Glutamine-dependent NAD(+) synthetase (QNS1), Saccharomyces cerevisiae

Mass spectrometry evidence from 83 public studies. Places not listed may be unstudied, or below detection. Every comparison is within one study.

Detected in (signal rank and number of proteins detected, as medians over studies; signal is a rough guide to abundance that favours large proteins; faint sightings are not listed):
cultured cells	no. 900 of 3000 (78 studies, middle half 730 to 1200)
meiotic cells	no. 920 of 2600 (1 study)
colonies	no. 1000 of 2500 (1 study)

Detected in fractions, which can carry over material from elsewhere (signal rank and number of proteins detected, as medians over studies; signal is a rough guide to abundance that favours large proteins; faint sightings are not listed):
cultured cells, soluble fraction	no. 500 of 2700 (1 study)

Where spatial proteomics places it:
cytosol	yeast cells

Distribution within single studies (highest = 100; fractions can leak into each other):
fractions of cultured cells: whole 100, ER membranes, Rtn1 immunoisolation 30, crude membranes 24, carbonate-washed membranes 22
fractions of cultured cells: cytosol 100, 1,000 g pellet 35, 3,000 g pellet 34, 12,000 g pellet 23, down to 78,000 g pellet 5

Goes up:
wild-type Saccharomyces cerevisiae cells grown in SCD medium; tunicamycin (4 h) vs untreated: 1.5x (n=4)
Saccharomyces cerevisiae chemostat cultures at dilution rate 0.2 per hour; nitrogen limitation (C/N 30) vs carbon limitation: 1.8x (n=2)
Saccharomyces cerevisiae chemostat cultures at dilution rate 0.2 per hour; nitrogen limitation (C/N 50) vs carbon limitation: 2.2x (n=2)
Saccharomyces cerevisiae chemostat cultures at dilution rate 0.2 per hour; nitrogen limitation (C/N 115) vs carbon limitation: 2.4x (n=2)
Saccharomyces cerevisiae cells; Hsf1 depletion with Msn2/Msn4 deletion vs wild type, at 37 °C for 60 min: 4.1x (n=3)
clarified lysate of Saccharomyces cerevisiae BY4742 cells from log-phase culture; desiccated and rehydrated soluble fraction vs total lysate: 1.7x (n=3)

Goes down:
Saccharomyces cerevisiae cells; 37 °C for 60 min vs 25 °C, wild type: 3.3x (n=3)

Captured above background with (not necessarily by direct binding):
anti-HA pull-downs from Saccharomyces cerevisiae cell lysates; HA-PUB1 mutant N pull-down vs background control pull-down: 2.2x (n=5)
anti-c-Myc pull-downs from Saccharomyces cerevisiae cells treated with cycloheximide; Stm1 pull-down vs GFP control pull-down: quantified only in Stm1 full-length (n=3)
anti-c-Myc pull-downs from Saccharomyces cerevisiae cells treated with cycloheximide; Stm1 deltaIDR pull-down vs GFP control pull-down: quantified only in Stm1 deltaIDR (n=3)